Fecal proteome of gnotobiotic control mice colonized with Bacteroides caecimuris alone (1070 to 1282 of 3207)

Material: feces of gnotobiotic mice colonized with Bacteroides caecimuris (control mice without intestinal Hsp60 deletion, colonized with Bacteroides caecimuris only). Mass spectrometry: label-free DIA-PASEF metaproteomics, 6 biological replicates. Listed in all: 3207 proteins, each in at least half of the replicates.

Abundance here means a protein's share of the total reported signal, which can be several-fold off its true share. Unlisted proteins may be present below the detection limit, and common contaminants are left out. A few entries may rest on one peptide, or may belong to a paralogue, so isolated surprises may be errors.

| rank | gene name | accession | name | organism | abundance (%) | found in |
| --- | --- | --- | --- | --- | --- | --- |
| 1070 | A4V03_00965 | A0A1C7H4W6 | Alpha-1,6-mannanase | Bacteroides caecimuris | 0.012 | 6/6 |
| 1071 | A4V03_02760 | A0A1C7GWJ6 | Nucleotide exchange factor GrpE | Bacteroides caecimuris | 0.012 | 6/6 |
| 1072 | Psma4 | Q9R1P0 | Proteasome subunit alpha type-4 | Mus musculus | 0.012 | 6/6 |
| 1073 | Atp5mg | Q9CPQ8 | ATP synthase F(0) complex subunit g, mitochondrial | Mus musculus | 0.012 | 6/6 |
| 1074 | A4V03_18125 | A0A1C7H3V7 | DUF5117 domain-containing protein | Bacteroides caecimuris | 0.012 | 6/6 |
| 1075 | Ggh | Q9Z0L8 | Gamma-glutamyl hydrolase | Mus musculus | 0.012 | 6/6 |
| 1076 | A4V03_07255 | A0A1C7H073 | NAD(P)H nitroreductase | Bacteroides caecimuris | 0.012 | 6/6 |
| 1077 | A4V03_16885 | A0A1C7H296 | Transcriptional regulator | Bacteroides caecimuris | 0.012 | 6/6 |
| 1078 | A4V03_06725 | A0A1C7GZX5 | Indolepyruvate oxidoreductase subunit IorA | Bacteroides caecimuris | 0.012 | 6/6 |
| 1079 | ligA | A0A1C7H0P9 | DNA ligase | Bacteroides caecimuris | 0.012 | 6/6 |
| 1080 | Anxa5 | P48036 | Annexin A5 | Mus musculus | 0.012 | 6/6 |
| 1081 | A4V03_08580 | A0A1C7H265 | Serine palmitoyltransferase | Bacteroides caecimuris | 0.012 | 6/6 |
| 1082 | Nrap | Q80XB4 | Nebulin-related-anchoring protein | Mus musculus | 0.012 | 6/6 |
| 1083 | Arf3/Arf1 | P61205 | ADP-ribosylation factor 3 | Mus musculus | 0.012 | 6/6 |
| 1084 | A4V03_17595 | A0A1C7H3K5 | Oxidoreductase | Bacteroides caecimuris | 0.012 | 6/6 |
| 1085 | A4V03_17480 | A0A1C7H3I0 | Tat (Twin-arginine translocation) pathway signal sequence | Bacteroides caecimuris | 0.012 | 6/6 |
| 1086 | fkp | A0A1C7H0U8 | Bifunctional fucokinase/L-fucose-1-P-guanylyltransferase | Bacteroides caecimuris | 0.012 | 6/6 |
| 1087 | thyA | A0A1C7H0N7 | Thymidylate synthase | Bacteroides caecimuris | 0.012 | 6/6 |
| 1088 | eno | A0A1C7GX20 | Enolase | Bacteroides caecimuris | 0.012 | 6/6 |
| 1089 | A4V03_11185 | A0A1C7H267 | Manganese catalase | Bacteroides caecimuris | 0.012 | 6/6 |
| 1090 | Arf4/Arf5 | P61750 | ADP-ribosylation factor 4 | Mus musculus | 0.012 | 6/6 |
| 1091 | tpx | A0A1C7H028 | Thiol peroxidase | Bacteroides caecimuris | 0.012 | 5/6 |
| 1092 | A4V03_01025 | A0A1C7GVG2 | RagB/SusD family nutrient uptake outer membrane protein | Bacteroides caecimuris | 0.012 | 6/6 |
| 1093 | Got1 | P05201 | Aspartate aminotransferase, cytoplasmic | Mus musculus | 0.012 | 6/6 |
| 1094 | A4V03_04390 | A0A1C7H7X3 | DNA-binding protein | Bacteroides caecimuris | 0.011 | 6/6 |
| 1095 | A4V03_06465 | A0A1C7GZT0 | 2-oxoglutarate ferredoxin oxidoreductase subunit gamma | Bacteroides caecimuris | 0.011 | 6/6 |
| 1096 | folD | A0A1C7H0X1 | Bifunctional protein FolD | Bacteroides caecimuris | 0.011 | 6/6 |
| 1097 | A4V03_20065 | A0A1C7H4U1 | AAA family ATPase | Bacteroides caecimuris | 0.011 | 6/6 |
| 1098 | A4V03_02350 | A0A1C7H3Y3 | Family 88 glycosyl hydrolase | Bacteroides caecimuris | 0.011 | 6/6 |
| 1099 | A4V03_08475 | A0A1C7H243 | AMP nucleosidase | Bacteroides caecimuris | 0.011 | 6/6 |
| 1100 | A4V03_15465 | A0A1C7H1L0 | DUF4984 domain-containing protein | Bacteroides caecimuris | 0.011 | 6/6 |
| 1101 | A4V03_06790 | A0A1C7GZY4 | Uncharacterized protein | Bacteroides caecimuris | 0.011 | 6/6 |
| 1102 | A4V03_06660 | A0A1C7GYF1 | Glycoside hydrolase xylanase | Bacteroides caecimuris | 0.011 | 6/6 |
| 1103 | Pebp1 | P70296 | Phosphatidylethanolamine-binding protein 1 | Mus musculus | 0.011 | 6/6 |
| 1104 | A4V03_19335 | A0A1C7H6T4 | Antibiotic ABC transporter ATP-binding protein | Bacteroides caecimuris | 0.011 | 6/6 |
| 1105 | Mgst3 | Q9CPU4 | Glutathione S-transferase 3, mitochondrial | Mus musculus | 0.011 | 6/6 |
| 1106 | Akap4 | Q60662 | A-kinase anchor protein 4 | Mus musculus | 0.011 | 5/6 |
| 1107 | Sec61a1/Sec61a2 | P61620 | Protein transport protein Sec61 subunit alpha isoform 1 | Mus musculus | 0.011 | 6/6 |
| 1108 | A4V03_02490 | A0A1C7GYE8 | DUF4861 domain-containing protein | Bacteroides caecimuris | 0.011 | 6/6 |
| 1109 | A4V03_01795 | A0A1C7GYP5 | 3-dehydroquinate synthase | Bacteroides caecimuris | 0.011 | 6/6 |
| 1110 | A4V03_01625 | A0A1C7GYL2 | Prephenate dehydratase | Bacteroides caecimuris | 0.011 | 6/6 |
| 1111 | clpX | A0A1C7GVJ1 | ATP-dependent Clp protease ATP-binding subunit ClpX | Bacteroides caecimuris | 0.011 | 6/6 |
| 1112 | A4V03_03415 | A0A1C7GY84 | DUF4303 domain-containing protein | Bacteroides caecimuris | 0.011 | 4/6 |
| 1113 | era | A0A1C7GYE0 | GTPase Era | Bacteroides caecimuris | 0.011 | 6/6 |
| 1114 | Psma7 | Q9Z2U0 | Proteasome subunit alpha type-7 | Mus musculus | 0.011 | 6/6 |
| 1115 | A4V03_12400 | A0A1C7H568 | NAD(P)H nitroreductase | Bacteroides caecimuris | 0.011 | 6/6 |
| 1116 | cysD | A0A1C7GZX4 | Sulfate adenylyltransferase subunit 2 | Bacteroides caecimuris | 0.011 | 6/6 |
| 1117 | A4V03_02335 | A0A1C7GYX8 | Uncharacterized protein | Bacteroides caecimuris | 0.011 | 5/6 |
| 1118 | A4V03_00885 | A0A1C7GWX6 | TetR family transcriptional regulator | Bacteroides caecimuris | 0.011 | 6/6 |
| 1119 | A4V03_15745 | A0A1C7H1Q1 | Peroxiredoxin | Bacteroides caecimuris | 0.011 | 6/6 |
| 1120 | A4V03_18465 | A0A1C7H5Z7 | Uroporphyrinogen-III synthase | Bacteroides caecimuris | 0.011 | 6/6 |
| 1121 | A4V03_13240 | A0A1C7H1B1 | Peptidase M24 | Bacteroides caecimuris | 0.011 | 6/6 |
| 1122 | A4V03_01730 | A0A1C7GYN9 | Secretion protein | Bacteroides caecimuris | 0.011 | 6/6 |
| 1123 | infC | A0A1C7GY74 | Translation initiation factor IF-3 | Bacteroides caecimuris | 0.011 | 6/6 |
| 1124 | A4V03_07025 | A0A1C7H1E1 | 6-phosphogluconate dehydrogenase, decarboxylating | Bacteroides caecimuris | 0.011 | 3/6 |
| 1125 | Plbd1 | Q8VCI0 | Phospholipase B-like 1 | Mus musculus | 0.011 | 6/6 |
| 1126 | A4V03_02250 | A0A1C7GW59 | Exo-poly-alpha-D-galacturonosidase | Bacteroides caecimuris | 0.011 | 6/6 |
| 1127 | A4V03_03880 | A0A1C7GYG6 | Phosphotransferase | Bacteroides caecimuris | 0.011 | 6/6 |
| 1128 | A4V03_15870 | A0A1C7H7Y5 | General stress protein | Bacteroides caecimuris | 0.011 | 6/6 |
| 1129 | A4V03_05800 | A0A1C7GZH0 | Methionine synthase | Bacteroides caecimuris | 0.011 | 6/6 |
| 1130 | rpmD | A0A1C7H1W9 | Large ribosomal subunit protein uL30 | Bacteroides caecimuris | 0.011 | 6/6 |
| 1131 | Adh5 | P28474 | Alcohol dehydrogenase class-3 | Mus musculus | 0.011 | 6/6 |
| 1132 | dnaJ | A0A1C7H1C3 | Chaperone protein DnaJ | Bacteroides caecimuris | 0.011 | 6/6 |
| 1133 | A4V03_19815 | A0A1C7H6N2 | Glycosyl hydrolase family 43 | Bacteroides caecimuris | 0.011 | 6/6 |
| 1134 | A4V03_02255 | A0A1C7GW09 | DUF4450 domain-containing protein | Bacteroides caecimuris | 0.011 | 5/6 |
| 1135 | A4V03_11220 | A0A1C7H2L8 | NADPH-dependent FMN reductase | Bacteroides caecimuris | 0.011 | 6/6 |
| 1136 | Psmb6 | Q60692 | Proteasome subunit beta type-6 | Mus musculus | 0.011 | 6/6 |
| 1137 | A4V03_15755 | A0A1C7H2Q6 | HIT family protein | Bacteroides caecimuris | 0.011 | 6/6 |
| 1138 | A4V03_13835 | A0A1C7H1U0 | 4-alpha-glucanotransferase | Bacteroides caecimuris | 0.011 | 6/6 |
| 1139 | lpxA | A0A1C7GYF6 | Acyl-ACP--UDP-N-acetylglucosamine O-acyltransferase | Bacteroides caecimuris | 0.011 | 6/6 |
| 1140 | Fezf1 | Q0VDQ9 | Fez family zinc finger protein 1 | Mus musculus | 0.011 | 3/6 |
| 1141 | Ccdc171 | E9Q1U1 | Coiled-coil domain-containing protein 171 | Mus musculus | 0.011 | 5/6 |
| 1142 | A4V03_06460 | A0A1C7H099 | Porin | Bacteroides caecimuris | 0.011 | 6/6 |
| 1143 | Nlrc3 | Q5DU56 | Protein NLRC3 | Mus musculus | 0.011 | 4/6 |
| 1144 | Nherf1 | P70441 | Na(+)/H(+) exchange regulatory cofactor NHE-RF1 | Mus musculus | 0.011 | 6/6 |
| 1145 | rplW | A0A1C7H2G5 | Large ribosomal subunit protein uL23 | Bacteroides caecimuris | 0.011 | 6/6 |
| 1146 | fabD | A0A1C7GYH2 | Malonyl CoA-acyl carrier protein transacylase | Bacteroides caecimuris | 0.011 | 6/6 |
| 1147 | A4V03_11005 | A0A1C7H238 | DNA repair protein RecN | Bacteroides caecimuris | 0.011 | 6/6 |
| 1148 | A4V03_15685 | A0A1C7H4D2 | Na+/Pi-cotransporter | Bacteroides caecimuris | 0.011 | 6/6 |
| 1149 | A4V03_07295 | A0A1C7H506 | MBL fold hydrolase | Bacteroides caecimuris | 0.011 | 6/6 |
| 1150 | St14 | P56677 | Suppressor of tumorigenicity 14 protein homolog | Mus musculus | 0.011 | 6/6 |
| 1151 | A4V03_01895 | A0A1C7GVW6 | GTP pyrophosphokinase | Bacteroides caecimuris | 0.011 | 6/6 |
| 1152 | P4hb | P09103 | Protein disulfide-isomerase | Mus musculus | 0.011 | 6/6 |
| 1153 | Sord | Q64442 | Sorbitol dehydrogenase | Mus musculus | 0.011 | 6/6 |
| 1154 | Atp5pb | Q9CQQ7 | ATP synthase peripheral stalk subunit b, mitochondrial | Mus musculus | 0.011 | 4/6 |
| 1155 | A4V03_04345 | A0A1C7GZ99 | Alpha-glucosidase | Bacteroides caecimuris | 0.011 | 6/6 |
| 1156 | A4V03_12060 | A0A1C7H0Z1 | Ferredoxin | Bacteroides caecimuris | 0.011 | 6/6 |
| 1157 | Fabp2 | P55050 | Fatty acid-binding protein, intestinal | Mus musculus | 0.011 | 6/6 |
| 1158 | Fbxl13 | Q8CDU4 | F-box and leucine-rich repeat protein 13 | Mus musculus | 0.01 | 5/6 |
| 1159 | A4V03_13670 | A0A1C7H3T7 | Cytidylate kinase | Bacteroides caecimuris | 0.01 | 6/6 |
| 1160 | Mdh2 | P08249 | Malate dehydrogenase, mitochondrial | Mus musculus | 0.01 | 6/6 |
| 1161 | A4V03_10070 | A0A1C7H031 | Outer membrane protein beta-barrel domain-containing protein | Bacteroides caecimuris | 0.01 | 6/6 |
| 1162 | A4V03_17715 | A0A1C7H3M3 | Cof-type HAD-IIB family hydrolase | Bacteroides caecimuris | 0.01 | 4/6 |
| 1163 | A4V03_00490 | A0A1C7GWT2 | Uncharacterized protein | Bacteroides caecimuris | 0.01 | 6/6 |
| 1164 | Slc34a2 | Q9DBP0 | Sodium-dependent phosphate transport protein 2B | Mus musculus | 0.01 | 6/6 |
| 1165 | A4V03_11460 | A0A1C7H2B7 | Cell surface protein | Bacteroides caecimuris | 0.01 | 6/6 |
| 1166 | hisH | A0A1C7H0B0 | Imidazole glycerol phosphate synthase subunit HisH | Bacteroides caecimuris | 0.01 | 6/6 |
| 1167 | lon | A0A1C7H1E5 | Lon protease | Bacteroides caecimuris | 0.01 | 6/6 |
| 1168 | Slc25a3 | Q8VEM8 | Solute carrier family 25 member 3 | Mus musculus | 0.01 | 6/6 |
| 1169 | A4V03_07405 | A0A1C7H0T9 | TetR family transcriptional regulator | Bacteroides caecimuris | 0.01 | 5/6 |
| 1170 | Eml5 | Q8BQM8 | Echinoderm microtubule-associated protein-like 5 | Mus musculus | 0.01 | 4/6 |
| 1171 | A4V03_04480 | A0A1C7GZA7 | DNA 3'-5' helicase | Bacteroides caecimuris | 0.01 | 6/6 |
| 1172 | A4V03_11495 | A0A1C7H0E1 | Ribonuclease E/G | Bacteroides caecimuris | 0.01 | 6/6 |
| 1173 | Ttll6 | A4Q9E8 | Tubulin polyglutamylase TTLL6 | Mus musculus | 0.01 | 3/6 |
| 1174 | A4V03_11345 | A0A1C7H0B2 | PKD domain-containing protein | Bacteroides caecimuris | 0.01 | 6/6 |
| 1175 | A4V03_06395 | A0A1C7H089 | Hydrophobe/amphiphile efflux-1 family RND transporter | Bacteroides caecimuris | 0.01 | 6/6 |
| 1176 | Qsox1 | Q8BND5 | Sulfhydryl oxidase 1 | Mus musculus | 0.01 | 6/6 |
| 1177 | A4V03_13150 | A0A1C7H3K8 | Outer membrane protein beta-barrel domain-containing protein | Bacteroides caecimuris | 0.01 | 6/6 |
| 1178 | Cpped1 | Q8BFS6 | Serine/threonine-protein phosphatase CPPED1 | Mus musculus | 0.01 | 6/6 |
| 1179 | A4V03_01690 | A0A1C7GW31 | DHH family phosphoesterase | Bacteroides caecimuris | 0.01 | 6/6 |
| 1180 | Pnliprp1 | Q5BKQ4 | Inactive pancreatic lipase-related protein 1 | Mus musculus | 0.01 | 6/6 |
| 1181 | A4V03_05315 | A0A1C7GZA2 | Bacterial toxin RNase RnlA/LsoA DBD domain-containing protein | Bacteroides caecimuris | 0.01 | 6/6 |
| 1182 | Ctsb | P10605 | Cathepsin B | Mus musculus | 0.01 | 6/6 |
| 1183 | Adgrb2 | Q8CGM1 | Adhesion G protein-coupled receptor B2 | Mus musculus | 0.01 | 3/6 |
| 1184 | A4V03_07235 | A0A1C7GYG1 | Uncharacterized protein | Bacteroides caecimuris | 0.01 | 6/6 |
| 1185 | A4V03_18795 | A0A1C7H651 | Iron dicitrate transport regulator FecR | Bacteroides caecimuris | 0.01 | 6/6 |
| 1186 | Npepl1 | Q6NSR8 | Probable aminopeptidase NPEPL1 | Mus musculus | 0.01 | 6/6 |
| 1187 | A4V03_00730 | A0A1C7H6Z0 | OmpH family outer membrane protein | Bacteroides caecimuris | 0.01 | 6/6 |
| 1188 | Cap1 | P40124 | Adenylyl cyclase-associated protein 1 | Mus musculus | 0.01 | 6/6 |
| 1189 | Arhgdia | Q99PT1 | Rho GDP-dissociation inhibitor 1 | Mus musculus | 0.01 | 6/6 |
| 1190 | rfbC | A0A1C7H1F8 | dTDP-4-dehydrorhamnose 3,5-epimerase | Bacteroides caecimuris | 0.01 | 6/6 |
| 1191 | A4V03_17795 | A0A1C7H3R4 | RagB/SusD family nutrient uptake outer membrane protein | Bacteroides caecimuris | 0.01 | 6/6 |
| 1192 | A4V03_13865 | A0A1C7H1L3 | Long-chain fatty acid--CoA ligase | Bacteroides caecimuris | 0.0099 | 6/6 |
| 1193 | Ugt1a7 | Q6ZQM8 | UDP-glucuronosyltransferase 1A7 | Mus musculus | 0.0099 | 6/6 |
| 1194 | A4V03_20130 | A0A1C7H4Y4 | DNA topoisomerase IV | Bacteroides caecimuris | 0.0099 | 6/6 |
| 1195 | A4V03_08320 | A0A1C7H1B2 | Integration host factor | Bacteroides caecimuris | 0.0099 | 6/6 |
| 1196 | A4V03_06785 | A0A1C7H0K1 | RagB/SusD family nutrient uptake outer membrane protein | Bacteroides caecimuris | 0.0099 | 6/6 |
| 1197 | Hspa9/Hspa8 | P38647 | Stress-70 protein, mitochondrial | Mus musculus | 0.0099 | 6/6 |
| 1198 | Ptprh | E9Q0N2 | Receptor-type tyrosine-protein phosphatase H | Mus musculus | 0.0099 | 6/6 |
| 1199 | A4V03_00905 | A0A1C7GVE7 | Glycosidase | Bacteroides caecimuris | 0.0099 | 6/6 |
| 1200 | A4V03_02815 | A0A1C7GWK3 | Thioredoxin domain-containing protein | Bacteroides caecimuris | 0.0099 | 6/6 |
| 1201 | A4V03_18280 | A0A1C7H6S1 | histidine kinase | Bacteroides caecimuris | 0.0099 | 6/6 |
| 1202 | A4V03_19415 | A0A1C7H838 | Fe-S cluster assembly protein SufB | Bacteroides caecimuris | 0.0099 | 6/6 |
| 1203 | A4V03_19965 | A0A1C7H6F2 | DUF2059 domain-containing protein | Bacteroides caecimuris | 0.0098 | 6/6 |
| 1204 | Serpinf2 | Q61247 | Alpha-2-antiplasmin | Mus musculus | 0.0098 | 5/6 |
| 1205 | Maoa | Q64133 | Amine oxidase [flavin-containing] A | Mus musculus | 0.0098 | 6/6 |
| 1206 | A4V03_09245 | A0A1C7GZD8 | RelA/SpoT family protein | Bacteroides caecimuris | 0.0098 | 6/6 |
| 1207 | Hspa5/Hspa8/Hspa1a | P20029 | Endoplasmic reticulum chaperone BiP | Mus musculus | 0.0098 | 6/6 |
| 1208 | S100a9 | P31725 | Protein S100-A9 | Mus musculus | 0.0098 | 6/6 |
| 1209 | A4V03_04115 | A0A1C7GYP7 | Helicase | Bacteroides caecimuris | 0.0098 | 6/6 |
| 1210 | A4V03_06535 | A0A1C7GY33 | DNA mismatch repair protein MutT | Bacteroides caecimuris | 0.0097 | 6/6 |
| 1211 | A4V03_12240 | A0A1C7H379 | DUF4286 family protein | Bacteroides caecimuris | 0.0097 | 6/6 |
| 1212 | Wdr1 | O88342 | WD repeat-containing protein 1 | Mus musculus | 0.0097 | 6/6 |
| 1213 | A4V03_02660 | A0A1C7GWD4 | beta-galactosidase | Bacteroides caecimuris | 0.0097 | 6/6 |
| 1214 | A4V03_02900 | A0A1C7GWC1 | ATP-binding protein | Bacteroides caecimuris | 0.0097 | 5/6 |
| 1215 | A4V03_13415 | A0A1C7H4G3 | Hydrolase TatD | Bacteroides caecimuris | 0.0097 | 5/6 |
| 1216 | A4V03_10960 | A0A1C7GZJ5 | Radical SAM protein | Bacteroides caecimuris | 0.0097 | 4/6 |
| 1217 | A4V03_03120 | A0A1C7GVU5 | Uncharacterized protein | Bacteroides caecimuris | 0.0096 | 6/6 |
| 1218 | A4V03_13225 | A0A1C7H3P3 | Phosphoenolpyruvate synthase | Bacteroides caecimuris | 0.0096 | 6/6 |
| 1219 | A4V03_17925 | A0A1C7H3A9 | Cupin | Bacteroides caecimuris | 0.0096 | 5/6 |
| 1220 | A4V03_14255 | A0A1C7H5M5 | TolC family protein | Bacteroides caecimuris | 0.0096 | 6/6 |
| 1221 | A4V03_03180 | A0A1C7GYR4 | DUF4837 domain-containing protein | Bacteroides caecimuris | 0.0096 | 6/6 |
| 1222 | Hps5 | P59438 | BLOC-2 complex member HPS5 | Mus musculus | 0.0096 | 4/6 |
| 1223 | A4V03_07250 | A0A1C7GYF4 | Restriction endonuclease | Bacteroides caecimuris | 0.0096 | 6/6 |
| 1224 | Txnrd1 | Q9JMH6 | Thioredoxin reductase 1, cytoplasmic | Mus musculus | 0.0096 | 6/6 |
| 1225 | C3 | P01027 | Complement C3 | Mus musculus | 0.0096 | 6/6 |
| 1226 | Gapdh | P16858 | Glyceraldehyde-3-phosphate dehydrogenase | Mus musculus | 0.0096 | 6/6 |
| 1227 | A4V03_12715 | A0A1C7H2Z6 | Molecular chaperone DnaJ | Bacteroides caecimuris | 0.0096 | 6/6 |
| 1228 | A4V03_18055 | A0A1C7H5I8 | DUF1735 domain-containing protein | Bacteroides caecimuris | 0.0095 | 5/6 |
| 1229 | P03977 | P03977 | Ig kappa chain V-III region 50S10.1 | Mus musculus | 0.0095 | 5/6 |
| 1230 | A4V03_14685 | A0A1C7H439 | START-like domain-containing protein | Bacteroides caecimuris | 0.0095 | 4/6 |
| 1231 | A4V03_13620 | A0A1C7H5I3 | alpha-L-rhamnosidase | Bacteroides caecimuris | 0.0095 | 6/6 |
| 1232 | A4V03_15435 | A0A1C7H4K7 | Lipocalin-like domain-containing protein | Bacteroides caecimuris | 0.0095 | 6/6 |
| 1233 | A4V03_03445 | A0A1C7GYC6 | ArsC family transcriptional regulator | Bacteroides caecimuris | 0.0094 | 5/6 |
| 1234 | Mylk | Q6PDN3 | Myosin light chain kinase, smooth muscle | Mus musculus | 0.0094 | 6/6 |
| 1235 | A4V03_13700 | A0A1C7H1I9 | Ligand-gated channel protein | Bacteroides caecimuris | 0.0094 | 6/6 |
| 1236 | aroE | A0A1C7GYG9 | Shikimate dehydrogenase | Bacteroides caecimuris | 0.0094 | 6/6 |
| 1237 | A4V03_06080 | A0A1C7GXZ4 | NTPase | Bacteroides caecimuris | 0.0094 | 6/6 |
| 1238 | A4V03_02610 | A0A1C7GWC6 | AAA family ATPase | Bacteroides caecimuris | 0.0093 | 6/6 |
| 1239 | A4V03_08830 | A0A1C7H0W7 | Molecular chaperone DnaK | Bacteroides caecimuris | 0.0093 | 6/6 |
| 1240 | A4V03_03165 | A0A1C7GZE5 | Hemolysin | Bacteroides caecimuris | 0.0093 | 6/6 |
| 1241 | A4V03_09845 | A0A1C7H543 | AAA family ATPase | Bacteroides caecimuris | 0.0092 | 6/6 |
| 1242 | rpmH | A0A1C7GV98 | Large ribosomal subunit protein bL34 | Bacteroides caecimuris | 0.0092 | 6/6 |
| 1243 | miaB | A0A1C7H6C8 | tRNA-2-methylthio-N(6)-dimethylallyladenosine synthase | Bacteroides caecimuris | 0.0092 | 6/6 |
| 1244 | A4V03_03045 | A0A1C7GWJ4 | Crp/Fnr family transcriptional regulator | Bacteroides caecimuris | 0.0092 | 6/6 |
| 1245 | rnfG | A0A1C7H1D0 | Ion-translocating oxidoreductase complex subunit G | Bacteroides caecimuris | 0.0092 | 6/6 |
| 1246 | A4V03_01555 | A0A1C7GVQ1 | Biopolymer transporter ExbB | Bacteroides caecimuris | 0.0092 | 6/6 |
| 1247 | A4V03_19250 | A0A1C7H650 | Glycosyl transferase family 2 | Bacteroides caecimuris | 0.0092 | 6/6 |
| 1248 | thiL | A0A1C7H567 | Thiamine-monophosphate kinase | Bacteroides caecimuris | 0.0092 | 6/6 |
| 1249 | A4V03_17930 | A0A1C7H3Q9 | Lipase | Bacteroides caecimuris | 0.0092 | 6/6 |
| 1250 | Psma1 | Q9R1P4 | Proteasome subunit alpha type-1 | Mus musculus | 0.0092 | 6/6 |
| 1251 | A4V03_06755 | A0A1C7GZZ2 | ROK family transcriptional regulator | Bacteroides caecimuris | 0.0091 | 6/6 |
| 1252 | A4V03_15725 | A0A1C7H2P1 | LD-carboxypeptidase | Bacteroides caecimuris | 0.0091 | 6/6 |
| 1253 | proB | A0A1C7GWV1 | Glutamate 5-kinase | Bacteroides caecimuris | 0.0091 | 6/6 |
| 1254 | lptB | A0A1C7GVU2 | ABC transporter ATP-binding protein | Bacteroides caecimuris | 0.0091 | 6/6 |
| 1255 | A4V03_15490 | A0A1C7H4L5 | DUF4136 domain-containing protein | Bacteroides caecimuris | 0.0091 | 5/6 |
| 1256 | A4V03_16775 | A0A1C7H269 | Adenosine kinase | Bacteroides caecimuris | 0.009 | 6/6 |
| 1257 | Stom | P54116 | Stomatin | Mus musculus | 0.009 | 6/6 |
| 1258 | A4V03_13530 | A0A1C7H1F6 | UPF0597 protein A4V03_13530 | Bacteroides caecimuris | 0.009 | 6/6 |
| 1259 | A4V03_11015 | A0A1C7GZK2 | DNA polymerase III subunit epsilon | Bacteroides caecimuris | 0.009 | 6/6 |
| 1260 | A4V03_15030 | A0A1C7H2C4 | Uncharacterized protein | Bacteroides caecimuris | 0.009 | 6/6 |
| 1261 | Lctl | Q8K1F9 | Lactase-like protein | Mus musculus | 0.009 | 6/6 |
| 1262 | P18525 | P18525 | Ig heavy chain V region 5-84 | Mus musculus | 0.009 | 6/6 |
| 1263 | A4V03_00740 | A0A1C7GWY5 | Isoprenyl transferase | Bacteroides caecimuris | 0.009 | 6/6 |
| 1264 | prfC | A0A1C7H3A2 | Peptide chain release factor 3 | Bacteroides caecimuris | 0.009 | 5/6 |
| 1265 | Spp1 | P10923 | Osteopontin | Mus musculus | 0.009 | 5/6 |
| 1266 | rpmI | A0A1C7GZY2 | Large ribosomal subunit protein bL35 | Bacteroides caecimuris | 0.0089 | 5/6 |
| 1267 | nadE | A0A1C7GX75 | Glutamine-dependent NAD(+) synthetase | Bacteroides caecimuris | 0.0089 | 6/6 |
| 1268 | A4V03_13515 | A0A1C7H1B7 | Acetolactate synthase | Bacteroides caecimuris | 0.0089 | 6/6 |
| 1269 | rbfA | A0A1C7H2I0 | Ribosome-binding factor A | Bacteroides caecimuris | 0.0089 | 6/6 |
| 1270 | metA | A0A1C7H3V9 | Homoserine O-acetyltransferase | Bacteroides caecimuris | 0.0089 | 6/6 |
| 1271 | trxA | A0A1C7H4V3 | Thioredoxin | Bacteroides caecimuris | 0.0089 | 6/6 |
| 1272 | Muc19 | Q6PZE0 | Mucin-19 | Mus musculus | 0.0089 | 6/6 |
| 1273 | Ppib | P24369 | Peptidyl-prolyl cis-trans isomerase B | Mus musculus | 0.0089 | 6/6 |
| 1274 | A4V03_08330 | A0A1C7H197 | DUF58 domain-containing protein | Bacteroides caecimuris | 0.0088 | 6/6 |
| 1275 | A4V03_12390 | A0A1C7H7G0 | F420-dependent NADP oxidoreductase | Bacteroides caecimuris | 0.0088 | 5/6 |
| 1276 | Ran | P62827 | GTP-binding nuclear protein Ran | Mus musculus | 0.0088 | 5/6 |
| 1277 | A4V03_07000 | A0A1C7GYB9 | Uncharacterized protein | Bacteroides caecimuris | 0.0088 | 6/6 |
| 1278 | A4V03_00670 | A0A1C7H4P1 | PASTA domain-containing protein | Bacteroides caecimuris | 0.0088 | 6/6 |
| 1279 | A4V03_01960 | A0A1C7GXN0 | Magnesium transporter MgtE | Bacteroides caecimuris | 0.0088 | 6/6 |
| 1280 | A4V03_02965 | A0A1C7GZ94 | rRNA large subunit methyltransferase I | Bacteroides caecimuris | 0.0087 | 6/6 |
| 1281 | A4V03_08905 | A0A1C7GZ74 | DUF386 domain-containing protein | Bacteroides caecimuris | 0.0087 | 6/6 |
| 1282 | A4V03_00480 | A0A1C7GV70 | Beta-glucanase | Bacteroides caecimuris | 0.0087 | 5/6 |